Homo sapiens NKPD1 NTPase KAP family P-loop domain-containing protein 1

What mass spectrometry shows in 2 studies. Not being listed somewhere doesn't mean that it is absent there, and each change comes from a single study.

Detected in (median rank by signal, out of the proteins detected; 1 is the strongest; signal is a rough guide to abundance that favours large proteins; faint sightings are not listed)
colon goblet cells — #3900 of 6800 (1 study)
transplanted colon organoids — #3900 of 6700 (1 study)

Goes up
abrocitinib 4 weeks vs before treatment, lesional skin, in skin tape strips from adults with moderate-to-severe atopic dermatitis, abrocitinib arm: 2.7-fold (n=11)